== Bos taurus EDC3, Enhancer of mRNA decapping 3 ==

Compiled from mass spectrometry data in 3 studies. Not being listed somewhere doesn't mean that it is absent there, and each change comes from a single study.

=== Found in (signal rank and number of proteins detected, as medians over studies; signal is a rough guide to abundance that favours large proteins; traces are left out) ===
- MDBK cells; #970 of 3100 (1 study)
- MDBK cells (Bos taurus with Caprine alphaherpesvirus 1); #1000 of 3100 (1 study)
- testis; #2500 of 4400 (1 study)
- myoblasts; #3100 of 4800 (1 study)